Title: Homo sapiens Serine/threonine-protein phosphatase 5 (PPP5C) [P53041] (entries 1 to 231 of 924)

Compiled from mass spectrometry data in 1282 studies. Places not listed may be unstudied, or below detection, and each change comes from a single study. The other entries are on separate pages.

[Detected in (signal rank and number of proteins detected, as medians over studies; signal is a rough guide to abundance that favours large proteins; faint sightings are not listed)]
- iPSC-derived cardiomyocyte differentiation culture; no. 130 of 4400 (1 study)
- NALM-6 cells; no. 350 of 8100 (1 study)
- SEM cells; no. 360 of 8100 (1 study)
- SW1990 cells; no. 390 of 7000 (1 study)
- BLM cells; no. 450 of 7700 (1 study)
- SK-MEL-147 cells; no. 480 of 8000 (1 study)
- TEX cells; no. 470 of 6800 (1 study)
- U1 cells (Homo sapiens with Human immunodeficiency virus 1); no. 470 of 6400 (1 study)
- KM12L4a cells; no. 440 of 5600 (1 study)
- BeWo b30 cells; no. 380 of 4000 (1 study)
- 293T cells (Homo sapiens with Severe acute respiratory syndrome coronavirus 2); no. 530 of 7600 (1 study)
- iPSC-derived neural cells; no. 560 of 8300 (1 study)
- LM2 cells; no. 560 of 7400 (1 study)
- mammary epithelial and breast cancer cell lines; no. 450 of 4300 (1 study)
- THP-1 macrophages (Homo sapiens with Vaccinia virus); no. 600 of 7200 (1 study)
- iPSC-derived neuronal cells; no. 650 of 7600 (1 study)
- HLE-B3 cells; no. 520 of 4600 (1 study)
- dorsolateral prefrontal cortex; no. 420 of 2800 (1 study)
- RC-K8 cells; no. 700 of 7800 (1 study)
- embryoid bodies; no. 700 of 7200 (1 study)
- KBM-7 cells; no. 720 of 7500 (1 study)
- Flp-In 293 cells; no. 750 of 7700 (1 study)
- renal proximal tubular epithelial cells (Homo sapiens with BK polyomavirus); no. 740 of 7500 (1 study)
- renal proximal tubular epithelial cells; no. 750 of 7500 (1 study)
- naive pluripotent stem cells; no. 570 of 4300 (1 study)
- pancreatic neuroendocrine neoplasm; no. 730 of 7000 (1 study)
- cervical squamous cell carcinoma cells; no. 690 of 6300 (1 study)
- GSC456 glioblastoma stem cells; no. 730 of 7000 (1 study)
- Merkel cell carcinoma xenograft tumor (Homo sapiens with Mus musculus); no. 910 of 11000 (1 study)
- MD55A3 cells; no. 780 of 7700 (1 study)
- A673 cells; no. 690 of 5900 (2 studies, 470 to 900)
- EBC-1 cells; no. 770 of 7100 (1 study)
- mesangial cells; no. 760 of 6800 (1 study)
- A549-hACE2 cells (Homo sapiens with Severe acute respiratory syndrome coronavirus 2); no. 750 of 6700 (1 study)
- A549-hACE2 cells; no. 750 of 6700 (1 study)
- synovial membrane; no. 770 of 7000 (1 study)
- giant cell tumor of bone cells; no. 780 of 7000 (1 study)
- KG-1a cells; no. 720 of 6000 (1 study)
- osteosarcoma cells; no. 780 of 7100 (1 study)
- prefrontal cortex; no. 660 of 5100 (2 studies, 650 to 680)
- COR-L24 cells; no. 860 of 8500 (1 study)
- testis; no. 720 of 5700 (1 study)
- telencephalic organoids; no. 730 of 5900 (1 study)
- ALL-SIL cells; no. 550 of 3300 (1 study)
- HT-29 cells; no. 830 of 7500 (5 studies, 370 to 1200)
- PSN1 cells; no. 900 of 8900 (1 study)
- premotor cortex; no. 590 of 3700 (1 study)
- UPMM2 cells; no. 530 of 3000 (1 study)
- HMy2.C1R cells; no. 860 of 7700 (1 study)
- retinal pigment epithelium; no. 820 of 7100 (1 study)
- NCI-H1568 cells; no. 850 of 7200 (1 study)
- pericytes; no. 820 of 6500 (1 study)
- kidney tubular epithelial cells; no. 980 of 9200 (1 study)
- iPSC-derived retinal pigment epithelium; no. 890 of 7600 (1 study)
- SNU-C5 cells (Homo sapiens with Escherichia coli); no. 980 of 9100 (1 study)
- differentiated neural progenitor cells; no. 800 of 5900 (1 study)
- bladder cancer cell lines; no. 720 of 4900 (1 study)
- double-positive cells; no. 790 of 5800 (1 study)
- T-REx-293 cells; no. 880 of 7100 (2 studies, 810 to 940)
- T2 cells; no. 720 of 4700 (1 study)
- ovarian clear cell carcinoma cells; no. 820 of 6100 (1 study)
- WM239A cells; no. 890 of 7200 (1 study)
- NB4 cells; no. 740 of 4900 (2 studies, 680 to 790)
- entorhinal cortex; no. 740 of 4800 (1 study)
- A549-ACE2 cells; no. 800 of 5700 (3 studies, 550 to 1200)
- A549-ACE2 cells (Homo sapiens with Severe acute respiratory syndrome coronavirus 2); no. 810 of 5700 (3 studies, 510 to 1200)
- HAP1 cells; no. 900 of 7000 (12 studies, middle half 730 to 1400)
- neurons; no. 810 of 5800 (1 study)
- A431 cells; no. 960 of 7900 (3 studies, 930 to 3100)
- germinal vesicle oocytes; no. 840 of 6000 (1 study)
- OKF6/TERT1 cells; no. 690 of 4100 (1 study)
- WaGa cells (Homo sapiens with Merkel cell polyomavirus); no. 700 of 4200 (1 study)
- Ramos cells; no. 730 of 4500 (5 studies, 390 to 940)
- cortical organoids; no. 760 of 4900 (4 studies, 700 to 1100)
- Flp-In T-REx 293 cells; no. 990 of 8300 (1 study)
- choroid plexus organoids; no. 860 of 6300 (1 study)
- HEK293 Flp-In cells; no. 1000 of 8400 (1 study)
- lymphoma cell lines; no. 1100 of 9100 (1 study)
- SNU-C5 cells; no. 990 of 8000 (1 study)
- iPSC-derived astrocytes (Homo sapiens with JC polyomavirus); no. 960 of 7600 (1 study)
- NB1 cells; no. 1000 of 8300 (2 studies, 670 to 1400)
- A549 cells (Homo sapiens with Simian adenovirus Y25 with Severe acute respiratory syndrome coronavirus 2); no. 900 of 6400 (1 study)
- UPMM3 cells; no. 640 of 3200 (1 study)
- osteoblasts; no. 950 of 7100 (1 study)
- HFFF-TERT fibroblasts (Homo sapiens with Human betaherpesvirus 5); no. 940 of 7000 (2 studies, 740 to 1100)
- TT cells; no. 1000 of 8100 (1 study)
- MCF7 and T47D cells; no. 980 of 7400 (1 study)
- LS180 cells; no. 1200 of 11000 (1 study)
- OECM-1 cells; no. 950 of 6700 (1 study)
- tumor pericytes; no. 870 of 5600 (1 study)
- UPMD2 cells; no. 660 of 3200 (1 study)
- pericytes (Homo sapiens with Human immunodeficiency virus 1 with Severe acute respiratory syndrome coronavirus 2); no. 940 of 6500 (1 study)
- Ewing sarcoma cells; no. 1000 of 7300 (1 study)
- fibroblasts (Homo sapiens with human cytomegalovirus); no. 950 of 6600 (1 study)
- 293T cells; no. 860 of 5400 (2 studies, 540 to 1200)
- cancer cell lines; no. 980 of 6900 (2 studies, 660 to 1300)
- urothelial cells; no. 1000 of 7500 (1 study)
- UT-7 cells; no. 900 of 5900 (1 study)
- urothelial cells (Homo sapiens with BK polyomavirus); no. 1000 of 7500 (1 study)
- feces; no. 290 of 610 (1 study)
- HCCLM3 cells; no. 910 of 5800 (1 study)
- JeKo-1 cells; no. 890 of 5500 (1 study)
- pericytes (Homo sapiens with Severe acute respiratory syndrome coronavirus 2); no. 970 of 6500 (1 study)
- KCNR cells; no. 1100 of 8700 (1 study)
- MAST109 cells; no. 1100 of 8700 (1 study)
- Calu-3 cells (Homo sapiens with Severe acute respiratory syndrome coronavirus 2); no. 1000 of 7400 (4 studies, 570 to 1800)
- HFFF2 cells (Homo sapiens with Human betaherpesvirus 5); no. 1000 of 6800 (1 study)
- KURAMOCHI cells; no. 870 of 5100 (1 study)
- MelJuSo cells; no. 870 of 5000 (2 studies, 340 to 1400)
- trophectoderm-like cells; no. 1100 of 8600 (1 study)
- iPSC-derived cortical neurons; no. 920 of 5500 (2 studies, 660 to 1200)
- stem cell-derived cardiomyocyte aggregates; no. 780 of 4000 (1 study)
- HEL cells; no. 930 of 5500 (1 study)
- SH-SY5Y cells; no. 1100 of 7100 (15 studies, middle half 900 to 1300)
- cerebral cortex; no. 940 of 5500 (5 studies, 570 to 1100)
- Ewing sarcoma xenograft tumors (Homo sapiens with Mus musculus); no. 950 of 5600 (1 study)
- KG-1 cells; no. 990 of 6000 (1 study)
- midbrain organoids; no. 840 of 4400 (2 studies, 790 to 890)
- glioma stem cells; no. 1100 of 7000 (3 studies, 1000 to 1600)
- right atrium; no. 920 of 5200 (2 studies, 890 to 960)
- SaOS-2 cells; no. 1100 of 7000 (1 study)
- VCaP cells; no. 1000 of 6300 (2 studies, 700 to 1300)
- LUHMES cells; no. 880 of 4700 (2 studies, 670 to 1100)
- nasal mucosa; no. 810 of 4000 (1 study)
- H9 embryonic stem cells; no. 870 of 4600 (1 study)
- CA1 region of hippocampus; no. 940 of 5300 (1 study)
- 2-cell embryo; no. 1000 of 6100 (1 study)
- myotubes; no. 760 of 3500 (2 studies, 540 to 980)
- left atrium; no. 950 of 5300 (1 study)
- SK-MEL-28 cells; no. 1400 of 11000 (1 study)
- perirhinal cortex; no. 920 of 4900 (1 study)
- bronchial epithelial cells (Homo sapiens with Severe acute respiratory syndrome-related coronavirus); no. 970 of 5400 (1 study)
- HL-60 cells; no. 890 of 4600 (6 studies, 540 to 2600)
- HEL92.1.7 cells; no. 1000 of 5800 (1 study)
- iPSC-derived myoblasts; no. 1000 of 5700 (1 study)
- CCRF-CEM cells; no. 800 of 3600 (1 study)
- ME-1 cells; no. 1000 of 5800 (1 study)
- lentoid bodies; no. 1200 of 8700 (1 study)
- 1321N1 cells; no. 1400 of 11000 (1 study)
- SNU-423 cells; no. 1100 of 6600 (1 study)
- MOLT-4 cells; no. 1000 of 5600 (2 studies, 640 to 1300)
- HEK293 cells; no. 990 of 5500 (51 studies, middle half 840 to 1200)
- LS1034 cells; no. 1200 of 7900 (1 study)
- MEG-01 cells; no. 1100 of 7300 (2 studies, 1100 to 1200)
- luminal progenitor cells; no. 1000 of 5800 (1 study)
- bronchial epithelial cells (Homo sapiens with Severe acute respiratory syndrome coronavirus 2); no. 990 of 5400 (1 study)
- metastatic pancreatic ductal adenocarcinoma tumor; no. 1100 of 7000 (1 study)
- HFFF-TERT fibroblasts; no. 1100 of 6900 (2 studies)
- hippocampus; no. 870 of 4100 (4 studies, 800 to 1000)
- PL-21 cells; no. 1000 of 5700 (1 study)
- Mast97 cells; no. 1300 of 8700 (1 study)
- neural progenitor cells; no. 1000 of 5700 (5 studies, 780 to 1400)
- EOL-1 cells; no. 1000 of 5900 (1 study)
- OV81.2 cells; no. 1200 of 7200 (1 study)
- BT-549 cells; no. 1000 of 5900 (4 studies, 520 to 1600)
- cerebellar cortex; no. 530 of 1500 (1 study)
- HEK293T cells; no. 990 of 5300 (46 studies, middle half 790 to 1200)
- SET-2 cells; no. 1100 of 5900 (1 study)
- 92-1 cells; no. 740 of 2900 (1 study)
- PeTa cells; no. 830 of 3700 (1 study)
- nasal epithelium ALI culture; no. 900 of 4300 (1 study)
- OCI-Ly1 cells; no. 1200 of 7900 (1 study)
- PLB-985 cells; no. 1100 of 5900 (1 study)
- urothelial tumoroids; no. 850 of 3800 (1 study)
- cartilage chondrocytes; no. 770 of 3100 (1 study)
- IMR-90 cells; no. 1200 of 7500 (1 study)
- P12-ICHIKAWA cells; no. 800 of 3300 (1 study)
- frontal cortex; no. 820 of 3500 (6 studies, 420 to 950)
- pluripotent stem cell-derived neurons; no. 890 of 4100 (1 study)
- HFFF-TERT fibroblasts (Homo sapiens with Vaccinia virus); no. 1200 of 6900 (2 studies, 1100 to 1200)
- UM-UC-3 cells; no. 900 of 4100 (2 studies, 680 to 1100)
- right ventricle myocardium; no. 720 of 2600 (1 study)
- nasal epithelium ALI culture (Homo sapiens with Severe acute respiratory syndrome coronavirus 2); no. 920 of 4300 (1 study)
- oocytes; no. 620 of 1900 (1 study)
- KMS-34 cells; no. 960 of 4700 (1 study)
- SKOV3-IP1 cells; no. 1100 of 6300 (1 study)
- GP2d cells; no. 1100 of 6200 (1 study)
- KARPAS-45 cells; no. 820 of 3400 (1 study)
- PEER cells; no. 830 of 3400 (1 study)
- HPNE cells; no. 1000 of 4900 (1 study)
- iPSC-derived cardiac cells; no. 1200 of 6800 (1 study)
- Jurkat cells; no. 1100 of 5600 (19 studies, middle half 770 to 1400)
- A2780 cells; no. 1200 of 7300 (3 studies, 940 to 1900)
- LOUCY cells; no. 860 of 3600 (1 study)
- HSB-2 cells; no. 830 of 3300 (1 study)
- SW480 cells; no. 1200 of 6900 (7 studies, 570 to 1800)
- AMO-1 cells; no. 910 of 3900 (2 studies, 480 to 1300)
- MDA-MB-415 cells; no. 920 of 4000 (1 study)
- MM6 cells; no. 1100 of 5900 (1 study)
- Caco-2 cells (Homo sapiens with Severe acute respiratory syndrome coronavirus 2); no. 1000 of 5100 (4 studies, 940 to 2000)
- MO3.13 cells; no. 720 of 2400 (2 studies, 470 to 980)
- HUVEC-CS cells; no. 1100 of 5900 (1 study)
- THP-1 cells (Homo sapiens with Semliki Forest virus); no. 1000 of 4900 (1 study)
- induced pluripotent stem cells; no. 1300 of 7200 (19 studies, middle half 940 to 1700)
- SK-N-SH cells (Homo sapiens with Severe acute respiratory syndrome coronavirus 2); no. 1000 of 4600 (1 study)
- Panc 10.05 cells; no. 1100 of 5500 (1 study)
- QBI-293 cells; no. 1200 of 7000 (1 study)
- white matter; no. 830 of 3100 (4 studies, 520 to 1600)
- A549 cells (Homo sapiens with Severe acute respiratory syndrome coronavirus 2); no. 960 of 4100 (4 studies, 590 to 1400)
- pluripotent stem cells; no. 1100 of 5600 (1 study)
- A375 cells; no. 1100 of 5800 (15 studies, middle half 870 to 1400)
- AsPC-1 cells; no. 1100 of 5300 (2 studies, 980 to 1200)
- endothelial cells; no. 990 of 4300 (1 study)
- HaCaT cells (Homo sapiens with Human alphaherpesvirus 1); no. 1200 of 5800 (1 study)
- CD4+ T cells; no. 1300 of 7700 (3 studies, 910 to 4400)
- OPM-2 cells; no. 1400 of 8100 (1 study)
- neural stem cells; no. 1400 of 8400 (2 studies, 1100 to 1700)
- Hep3B2.1-7 cells; no. 1200 of 6600 (1 study)
- N/TERT keratinocytes; no. 1100 of 4700 (1 study)
- Huh7 cells (Homo sapiens with MERS coronavirus); no. 1300 of 6900 (1 study)
- amygdala; no. 640 of 1700 (1 study)
- 1BR3-hTERT cells; no. 1300 of 7400 (1 study)
- CD34+ hematopoietic stem/progenitor cells; no. 1300 of 7000 (1 study)
- RS4;11 cells; no. 1200 of 5800 (1 study)
- GAMG cells; no. 1300 of 7000 (2 studies, 1200 to 1400)
- left atrial appendage; no. 730 of 2200 (1 study)
- pancreatic duct-like organoids; no. 1100 of 5200 (2 studies, 930 to 1300)
- iPSC-derived cardiomyocytes; no. 1200 of 6100 (6 studies, 890 to 2200)
- Mono-Mac-6 cells; no. 1200 of 6000 (1 study)
- cultured cancer cells; no. 1400 of 8300 (1 study)
- Huh7 cells (Homo sapiens with SARS coronavirus); no. 1300 of 6500 (1 study)
- SD-1 cells; no. 1200 of 5700 (1 study)
- A549-ACE2 cells (Homo sapiens with Severe acute respiratory syndrome-related coronavirus); no. 1200 of 5700 (1 study)
- medulloblastoma; no. 1400 of 7700 (2 studies, 1100 to 1600)
- red blood cells; no. 440 of 800 (2 studies, 430 to 460)
- LX-2 cells; no. 1300 of 7300 (2 studies, 860 to 1800)
- BT-20 cells; no. 1200 of 6000 (2 studies, 1200 to 1300)
- RPMI-8226 cells; no. 1200 of 6200 (2 studies, 1100 to 1400)
- MKL-1 cells (Homo sapiens with Merkel cell polyomavirus); no. 990 of 3900 (1 study)
- SK-BR-3 cells; no. 1200 of 5600 (3 studies, 1100 to 2100)
- MOLT-16 cells; no. 920 of 3400 (1 study)